PF3D7_0829000 (CCAAT-box DNA binding protein subunit B), Plasmodium falciparum

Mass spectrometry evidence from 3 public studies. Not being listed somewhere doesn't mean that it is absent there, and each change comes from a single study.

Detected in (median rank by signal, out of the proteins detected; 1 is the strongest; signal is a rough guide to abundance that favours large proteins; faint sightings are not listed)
* gametocytes [no. 1900 of 4300 (1 study)]
* cultured cells [no. 2000 of 3800 (2 studies, 1900 to 2100)]
* asexual blood stage (Plasmodium falciparum with Homo sapiens) [no. 2500 of 5900 (1 study)]